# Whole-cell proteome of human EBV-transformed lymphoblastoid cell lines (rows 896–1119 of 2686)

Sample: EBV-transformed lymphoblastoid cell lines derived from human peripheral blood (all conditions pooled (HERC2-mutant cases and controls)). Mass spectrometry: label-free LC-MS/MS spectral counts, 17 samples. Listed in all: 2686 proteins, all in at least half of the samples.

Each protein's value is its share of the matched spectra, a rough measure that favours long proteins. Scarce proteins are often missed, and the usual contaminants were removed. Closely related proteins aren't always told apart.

HP1BP3 (Heterochromatin protein 1-binding protein 3): 0.03%; BTF3 (Transcription factor BTF3): 0.03%; RPS24 (Small ribosomal subunit protein eS24): 0.03%; LPXN (Leupaxin): 0.03%; ALYREF (THO complex subunit 4): 0.03%; SAMM50 (Sorting and assembly machinery component 50 homolog): 0.03%; TTC1 (Tetratricopeptide repeat protein 1): 0.03%; HSD17B12 (Very-long-chain 3-oxoacyl-CoA reductase): 0.03%; DOCK10 (Dedicator of cytokinesis protein 10): 0.03%; UFL1 (E3 UFM1-protein ligase 1): 0.03%; VBP1 (Prefoldin subunit 3): 0.03%; SUB1 (Activated RNA polymerase II transcriptional coactivator p15): 0.03%; DIS3 (Exosome complex exonuclease RRP44): 0.03%; ADSL (Adenylosuccinate lyase): 0.03%; ARPC3 (Actin-related protein 2/3 complex subunit 3): 0.03%; AP1G1 (AP-1 complex subunit gamma-1): 0.03%; CLUH (Clustered mitochondria protein homolog): 0.03%; TRMT10C (tRNA methyltransferase 10 homolog C): 0.03%; PPP5C (Serine/threonine-protein phosphatase 5): 0.03%; CAMK2D (Calcium/calmodulin-dependent protein kinase type II subunit delta): 0.03%; OGA (Protein O-GlcNAcase): 0.03%.
NUP50 (Nuclear pore complex protein Nup50): 0.03%; TKFC (Triokinase/FMN cyclase): 0.03%; CSTF3 (Cleavage stimulation factor subunit 3): 0.03%; KCNAB2 (Voltage-gated potassium channel subunit beta-2): 0.03%; RPL30 (Large ribosomal subunit protein eL30): 0.03%; CUL4B (Cullin-4B): 0.03%; BZW1 (eIF5-mimic protein 2): 0.03%; NSFL1C (NSFL1 cofactor p47): 0.03%; RPL28 (Large ribosomal subunit protein eL28): 0.03%; AIMP1 (Aminoacyl tRNA synthase complex-interacting multifunctional protein 1): 0.029%; FCER2 (Low affinity immunoglobulin epsilon Fc receptor): 0.029%, detected in 16 of 17; GPHN (Gephyrin): 0.029%; RCSD1 (CapZ-interacting protein): 0.029%; TERF2IP (Telomeric repeat-binding factor 2-interacting protein 1): 0.029%; SKIC8 (Superkiller complex protein 8): 0.029%; SWAP70 (Switch-associated protein 70): 0.029%; LUC7L2 (Putative RNA-binding protein Luc7-like 2): 0.029%; PGM1 (Phosphoglucomutase-1): 0.029%; SRSF2 (Serine/arginine-rich splicing factor 2): 0.029%; FAM98B (Protein FAM98B): 0.029%; GMFG (Glia maturation factor gamma): 0.029%.
LCK (Tyrosine-protein kinase Lck): 0.029%, detected in 14 of 17; RPS11 (Small ribosomal subunit protein uS17): 0.029%; PSMB10 (Proteasome subunit beta type-10): 0.029%; SRSF9 (Serine/arginine-rich splicing factor 9): 0.029%; GNAS (Guanine nucleotide-binding protein G(s) subunit alpha isoforms short): 0.029%; ACTL6A (Actin-like protein 6A): 0.029%; WDR12 (Ribosome biogenesis protein WDR12): 0.029%; SNX5 (Sorting nexin-5): 0.029%; CD44 (CD44 antigen): 0.029%; NDUFA5 (NADH dehydrogenase [ubiquinone] 1 alpha subcomplex subunit 5): 0.029%; GSR (Glutathione reductase, mitochondrial): 0.029%; RPL36 (Large ribosomal subunit protein eL36): 0.029%; CCDC47 (PAT complex subunit CCDC47): 0.029%; EIF3J (Eukaryotic translation initiation factor 3 subunit J): 0.029%; BRIX1 (Ribosome biogenesis protein BRX1 homolog): 0.029%; TOMM22 (Mitochondrial import receptor subunit TOM22 homolog): 0.029%; HIBCH (3-hydroxyisobutyryl-CoA hydrolase, mitochondrial): 0.029%; ABCF2 (ATP-binding cassette sub-family F member 2): 0.029%; UCHL3 (Ubiquitin carboxyl-terminal hydrolase isozyme L3): 0.029%; ADK (Adenosine kinase): 0.029%; MRPL1 (Large ribosomal subunit protein uL1m): 0.029%.
APBB1IP (Amyloid beta A4 precursor protein-binding family B member 1-interacting protein): 0.029%; BSG (Basigin): 0.029%; U2AF1L5 (Splicing factor U2AF 35 kDa subunit-like protein): 0.029%; PPP6C (Serine/threonine-protein phosphatase 6 catalytic subunit): 0.029%; SRP14 (Signal recognition particle 14 kDa protein): 0.029%; WDR43 (WD repeat-containing protein 43): 0.029%; UBE2I (SUMO-conjugating enzyme UBC9): 0.028%; RBBP7 (Histone-binding protein RBBP7): 0.028%; FAM120A (Constitutive coactivator of PPAR-gamma-like protein 1): 0.028%; RPL27 (Large ribosomal subunit protein eL27): 0.028%; NPM3 (Nucleoplasmin-3): 0.028%; GDI1 (Rab GDP dissociation inhibitor alpha): 0.028%; RPA3 (Replication protein A 14 kDa subunit): 0.028%; RAB3GAP2 (Rab3 GTPase-activating protein non-catalytic subunit): 0.028%; BLMH (Bleomycin hydrolase): 0.028%; MMS19 (MMS19 nucleotide excision repair protein homolog): 0.028%; UGP2 (UTP--glucose-1-phosphate uridylyltransferase): 0.028%; DECR1 (2,4-dienoyl-CoA reductase [(3E)-enoyl-CoA-producing], mitochondrial): 0.028%; IL16 (Pro-interleukin-16): 0.028%; SEC23A (Protein transport protein Sec23A): 0.028%; HCFC1 (Host cell factor 1): 0.028%.
GBP1 (Guanylate-binding protein 1): 0.028%; RAB10 (Ras-related protein Rab-10): 0.028%; RALY (RNA-binding protein Raly): 0.028%; GRHPR (Glyoxylate reductase/hydroxypyruvate reductase): 0.028%; XPOT (Exportin-T): 0.028%; ATP1B3 (Sodium/potassium-transporting ATPase subunit beta-3): 0.028%; COMT (Catechol O-methyltransferase): 0.028%; DCTN1 (Dynactin subunit 1): 0.028%; KPNA4 (Importin subunit alpha-3): 0.028%; BLVRA (Biliverdin reductase A): 0.028%; NOL6 (Nucleolar protein 6): 0.028%; SRRM1 (Serine/arginine repetitive matrix protein 1): 0.028%; SNX1 (Sorting nexin-1): 0.028%; COX6B1 (Cytochrome c oxidase subunit 6B1): 0.028%; SRSF7 (Serine/arginine-rich splicing factor 7): 0.028%; POLR2A (DNA-directed RNA polymerase II subunit RPB1): 0.028%; RPL35A (Large ribosomal subunit protein eL33): 0.028%; NIFK (MKI67 FHA domain-interacting nucleolar phosphoprotein): 0.028%; DDX42 (ATP-dependent RNA helicase DDX42): 0.028%; BAX (Apoptosis regulator BAX): 0.027%; PPP6R1 (Serine/threonine-protein phosphatase 6 regulatory subunit 1): 0.027%.
NANS (N-acetylneuraminate-9-phosphate synthase): 0.027%; TXNRD1 (Thioredoxin reductase 1, cytoplasmic): 0.027%; CDV3 (Protein CDV3 homolog): 0.027%; B2M (Beta-2-microglobulin): 0.027%; ENOPH1 (Enolase-phosphatase E1): 0.027%; RAB8A (Ras-related protein Rab-8A): 0.027%; ASNS (Asparagine synthetase [glutamine-hydrolyzing]): 0.027%; CYCS (Cytochrome c): 0.027%; CNPY2 (Protein canopy homolog 2): 0.027%; MOGS (Mannosyl-oligosaccharide glucosidase): 0.027%; RPL27A (Large ribosomal subunit protein uL15): 0.027%; CCAR1 (Cell division cycle and apoptosis regulator protein 1): 0.027%; KPNA6 (Importin subunit alpha-7): 0.027%; GNL3 (Guanine nucleotide-binding protein-like 3): 0.027%; XPNPEP1 (Xaa-Pro aminopeptidase 1): 0.027%; IDE (Insulin-degrading enzyme): 0.027%; NCAPH (Condensin complex subunit 2): 0.027%; CD2AP (CD2-associated protein): 0.027%; ELAC2 (Zinc phosphodiesterase ELAC protein 2): 0.027%; YBX3 (Y-box-binding protein 3): 0.027%; SCFD1 (Sec1 family domain-containing protein 1): 0.027%.
RPLP1 (Large ribosomal subunit protein P1): 0.027%; DNAJC8 (DnaJ homolog subfamily C member 8): 0.027%; LMAN1 (Protein ERGIC-53): 0.027%; CSTB (Cystatin-B): 0.027%; STAT5A (Signal transducer and activator of transcription 5A): 0.027%; G3BP2 (Ras GTPase-activating protein-binding protein 2): 0.027%; FUBP3 (Far upstream element-binding protein 3): 0.027%; RAVER1 (Ribonucleoprotein PTB-binding 1): 0.027%; MTPN (Myotrophin): 0.026%; PYCR1 (Pyrroline-5-carboxylate reductase 1, mitochondrial): 0.026%; TPD52 (Tumor protein D52): 0.026%; CARM1 (Histone-arginine methyltransferase CARM1): 0.026%; MTHFD2 (Bifunctional methylenetetrahydrofolate dehydrogenase/cyclohydrolase, mitochondrial): 0.026%; IFI30 (Gamma-interferon-inducible lysosomal thiol reductase): 0.026%; GNAI3 (Guanine nucleotide-binding protein G(i) subunit alpha-3): 0.026%; EWSR1 (RNA-binding protein EWS): 0.026%; SRPRA (Signal recognition particle receptor subunit alpha): 0.026%; EDC4 (Enhancer of mRNA-decapping protein 4): 0.026%; DYNC1I2 (Cytoplasmic dynein 1 intermediate chain 2): 0.026%; VAPA (Vesicle-associated membrane protein-associated protein A): 0.026%; MLEC (Malectin): 0.026%.
LBR (Delta(14)-sterol reductase LBR): 0.026%; ACTR1A (Alpha-centractin): 0.026%; NOP9 (Nucleolar protein 9): 0.026%; PDXK (Pyridoxal kinase): 0.026%; DDX47 (Probable ATP-dependent RNA helicase DDX47): 0.026%; RPL21 (Large ribosomal subunit protein eL21): 0.026%; PTPN11 (Tyrosine-protein phosphatase non-receptor type 11): 0.026%; PSMB2 (Proteasome subunit beta type-2): 0.026%; UTP14A (U3 small nucleolar RNA-associated protein 14 homolog A): 0.026%; PRDX4 (Peroxiredoxin-4): 0.026%; SORD (Sorbitol dehydrogenase): 0.026%; IARS2 (Isoleucine--tRNA ligase, mitochondrial): 0.026%; PCNP (PEST proteolytic signal-containing nuclear protein): 0.026%; EIF3I (Eukaryotic translation initiation factor 3 subunit I): 0.026%, detected in 16 of 17; RPS13 (Small ribosomal subunit protein uS15): 0.026%; CPSF6 (Cleavage and polyadenylation specificity factor subunit 6): 0.026%; FKBP8 (Peptidyl-prolyl cis-trans isomerase FKBP8): 0.026%; EEA1 (Early endosome antigen 1): 0.026%; NIT2 (Omega-amidase NIT2): 0.026%; PSMB9 (Proteasome subunit beta type-9): 0.026%; GRSF1 (G-rich sequence factor 1): 0.026%.
RAD23B (UV excision repair protein RAD23 homolog B): 0.026%; UMPS (Uridine 5'-monophosphate synthase): 0.026%; PSMD5 (26S proteasome non-ATPase regulatory subunit 5): 0.026%; ACAA1 (3-ketoacyl-CoA thiolase, peroxisomal): 0.026%; PSMA3 (Proteasome subunit alpha type-3): 0.026%; MSH6 (DNA mismatch repair protein Msh6): 0.025%; RFC3 (Replication factor C subunit 3): 0.025%; EIF4E (Eukaryotic translation initiation factor 4E): 0.025%; RFC1 (Replication factor C subunit 1): 0.025%, detected in 16 of 17; MYO1C (Unconventional myosin-Ic): 0.025%; OGFR (Opioid growth factor receptor): 0.025%; ATP5PF (ATP synthase peripheral stalk subunit F6, mitochondrial): 0.025%; CNBP (CCHC-type zinc finger nucleic acid binding protein): 0.025%; AHNAK (Neuroblast differentiation-associated protein AHNAK): 0.025%, detected in 16 of 17; FTO (Alpha-ketoglutarate-dependent dioxygenase FTO): 0.025%; GCDH (Glutaryl-CoA dehydrogenase, mitochondrial): 0.025%; ALDH1B1 (Aldehyde dehydrogenase X, mitochondrial): 0.025%, detected in 16 of 17; NDUFV2 (NADH dehydrogenase [ubiquinone] flavoprotein 2, mitochondrial): 0.025%; DYNC1LI1 (Cytoplasmic dynein 1 light intermediate chain 1): 0.025%; NIBAN1 (Protein Niban 1): 0.025%, detected in 16 of 17; NDUFB10 (NADH dehydrogenase [ubiquinone] 1 beta subcomplex subunit 10): 0.025%.
RPL32 (Large ribosomal subunit protein eL32): 0.025%; CAPZA2 (F-actin-capping protein subunit alpha-2): 0.025%; APOBEC3C (DNA dC->dU-editing enzyme APOBEC-3C): 0.025%; UBA7 (Ubiquitin-like modifier-activating enzyme 7): 0.025%; IDI1 (Isopentenyl-diphosphate Delta-isomerase 1): 0.025%; UBE2M (NEDD8-conjugating enzyme Ubc12): 0.025%; PLRG1 (Pleiotropic regulator 1): 0.025%; NOMO2 (BOS complex subunit NOMO2): 0.025%, detected in 13 of 17; WDR36 (WD repeat-containing protein 36): 0.025%; HMGB2 (High mobility group protein B2): 0.025%; PDCD5 (Programmed cell death protein 5): 0.025%; RPA2 (Replication protein A 32 kDa subunit): 0.025%; MYO18A (Unconventional myosin-XVIIIa): 0.025%, detected in 16 of 17; ZPR1 (Zinc finger protein ZPR1): 0.025%; HLA-C (HLA class I histocompatibility antigen, C alpha chain): 0.025%; OSTF1 (Osteoclast-stimulating factor 1): 0.024%; LMAN2 (Vesicular integral-membrane protein VIP36): 0.024%; MRPL44 (Large ribosomal subunit protein mL44): 0.024%; RPL38 (Large ribosomal subunit protein eL38): 0.024%; ABHD10 (Palmitoyl-protein thioesterase ABHD10, mitochondrial): 0.024%; TRIM22 (E3 ubiquitin-protein ligase TRIM22): 0.024%.
AGK (Acylglycerol kinase, mitochondrial): 0.024%; CAST (Calpastatin): 0.024%; RBM26 (RNA-binding protein 26): 0.024%; ARHGDIA (Rho GDP-dissociation inhibitor 1): 0.024%; TIAL1 (Nucleolysin TIAR): 0.024%; SCP2 (Sterol carrier protein 2): 0.024%; CELF2 (CUGBP Elav-like family member 2): 0.024%; PGM2 (Phosphopentomutase): 0.024%; BCAT1 (Branched-chain-amino-acid aminotransferase, cytosolic): 0.024%; TFAM (Transcription factor A, mitochondrial): 0.024%; DNAJB1 (DnaJ homolog subfamily B member 1): 0.024%; RANBP3 (Ran-binding protein 3): 0.024%; TECR (Very-long-chain enoyl-CoA reductase): 0.024%; SEC61A1 (Protein transport protein Sec61 subunit alpha isoform 1): 0.024%.